Title: Pseudomonas putida PP_4523 (Agmatinase)

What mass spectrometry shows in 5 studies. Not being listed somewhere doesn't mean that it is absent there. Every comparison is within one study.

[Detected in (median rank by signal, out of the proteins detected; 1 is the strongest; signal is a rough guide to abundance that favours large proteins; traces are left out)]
cultured cells — #1100 of 2600 (4 studies, 410 to 1500)

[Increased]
24 h vs 8 h in deepwell plates [Pseudomonas putida KT2440 engineered strain 2595]: quantified only in deepwell 24 h (n=3)
48 h vs 8 h in deepwell plates [Pseudomonas putida KT2440 engineered strain 2595]: quantified only in deepwell 48 h (n=3)
48 h vs 8 h in tubes [Pseudomonas putida KT2440 engineered strain 2595]: quantified only in tube 48 h (n=3)
acetate vs glucose as sole carbon source [rhamnolipid-producing Pseudomonas putida JAG1 (KT2440 derivative) cells grown in M9 mineral medium]: 1.6x (n=5)

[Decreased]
50 uM PQQ vs DMSO, start-phase culture [Pseudomonas putida KT2440 cells]: 1.6x (n=4)